Title: Plasma bile acids in intestinal Fgf15 knockout versus control mice after sham surgery

Plasma bile acids were compared between high-fat-fed male mice lacking Fgf15 in the intestinal epithelium and control mice, both after a sham operation. Fgf15 is induced in ileal enterocytes when bile acids are reabsorbed and acts on the liver to repress Cyp7a1, the rate-limiting enzyme of bile acid synthesis.

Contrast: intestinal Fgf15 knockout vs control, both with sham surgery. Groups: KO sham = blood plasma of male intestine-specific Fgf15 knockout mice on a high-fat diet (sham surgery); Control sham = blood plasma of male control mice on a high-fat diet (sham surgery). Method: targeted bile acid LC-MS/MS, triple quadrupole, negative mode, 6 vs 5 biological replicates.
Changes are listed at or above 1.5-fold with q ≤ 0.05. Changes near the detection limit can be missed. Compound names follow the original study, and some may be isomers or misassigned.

Of 24 compounds compared, 4 were higher and none lower in “KO sham” than in “Control sham”.

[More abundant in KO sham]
molecule	factor	q
Taurodeoxycholic acid	16x	0.0004
Taurochenodeoxycholic acid	4.3x	0.03
Taurocholic acid	4.1x	0.01
Deoxycholic acid	3.4x	0.02

The bile acids that rise are taurine conjugates of deoxycholic, chenodeoxycholic and cholic acid, together with free deoxycholic acid. Higher bile acid levels fit the loss of Fgf15 feedback on hepatic synthesis.